## Calponin-1 (CNN1) in Ovis aries

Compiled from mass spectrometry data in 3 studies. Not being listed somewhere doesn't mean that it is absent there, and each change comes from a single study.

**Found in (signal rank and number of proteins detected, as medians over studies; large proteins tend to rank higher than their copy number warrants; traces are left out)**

  lymphatic muscle cells [no. 170 of 770 (1 study)]
  liver [no. 2800 of 4800 (1 study)]

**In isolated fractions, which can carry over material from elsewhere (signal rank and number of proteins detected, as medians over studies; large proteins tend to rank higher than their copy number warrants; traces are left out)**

  amniotic epithelial cells, culture medium [no. 550 of 2400 (1 study)]
  amniotic epithelial cells, microvesicle-depleted culture medium [no. 600 of 2100 (1 study)]